# EP300 interactors after acute ARID1A degradation in mouse embryonic stem cells

Mouse embryonic stem cells with endogenous ARID1A fused to a mini auxin-inducible degron and GFP were treated with the auxin analogue NAA for 2 hours, which triggers TIR1-mediated degradation of ARID1A. EP300 was then immunoprecipitated and its co-purifying proteins compared with those from untreated cells. ARID1A is a defining subunit of the canonical BAF SWI/SNF chromatin remodelling complex, and EP300 is a coactivator that acetylates histone H3K27 at enhancers.

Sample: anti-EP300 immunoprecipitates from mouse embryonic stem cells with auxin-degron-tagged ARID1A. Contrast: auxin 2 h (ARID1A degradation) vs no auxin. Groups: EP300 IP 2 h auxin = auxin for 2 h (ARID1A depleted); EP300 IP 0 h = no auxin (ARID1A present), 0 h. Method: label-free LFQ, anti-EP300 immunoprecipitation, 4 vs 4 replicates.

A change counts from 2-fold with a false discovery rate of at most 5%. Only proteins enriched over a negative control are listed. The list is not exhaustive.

Of 907 proteins tested, none was higher and 7 lower in “EP300 IP 2 h auxin” than in “EP300 IP 0 h”.

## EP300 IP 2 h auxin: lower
gene	accession	description	factor	replicates agreeing
Smarce1	O54941	SWI/SNF-related matrix-associated actin-dependent regulator of chromatin subfamily E member 1	12x	4/4
Smarcb1	Q9Z0H3	SWI/SNF-related matrix-associated actin-dependent regulator of chromatin subfamily B member 1	9x	4/4
Dpf2	Q61103	Zinc finger protein ubi-d4	9x	4/4
Smarcc1	P97496	SWI/SNF complex subunit SMARCC1	8x	4/4
Smarca4	Q3TKT4	SWI/SNF-related matrix-associated actin-dependent regulator of chromatin subfamily A member 4	7.5x	4/4
Smarcd1	Q61466	SWI/SNF-related matrix-associated actin-dependent regulator of chromatin subfamily D member 1	4x	4/4
Actl6a	Q9Z2N8	Actin-like protein 6A	3.9x	4/4

Besides ARID1A itself, the proteins that drop out of the EP300 immunoprecipitate include the SWI/SNF subunits SMARCE1, SMARCB1, DPF2, SMARCC1, SMARCA4, SMARCD1 and ACTL6A. This suggests that the association of the remodeller with EP300 depends on ARID1A.